# Small ribosomal subunit protein bS16 (rpsP) in Clostridioides difficile

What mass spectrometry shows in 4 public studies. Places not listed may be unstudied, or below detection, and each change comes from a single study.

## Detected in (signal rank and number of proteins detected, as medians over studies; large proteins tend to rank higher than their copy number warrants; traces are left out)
• cultured cells  #17 of 1600 (3 studies, 10 to 53)
• cultured cells (Clostridioides difficile with Agathobacter rectalis)  #88 of 1700 (1 study)

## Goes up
• co-culture with Bifidobacterium longum (separated by transwell membrane, 10 h) vs monoculture [Clostridioides difficile ATCC 9689 cells grown in RCM medium in a transwell bottom chamber]: 1.7x (n=4)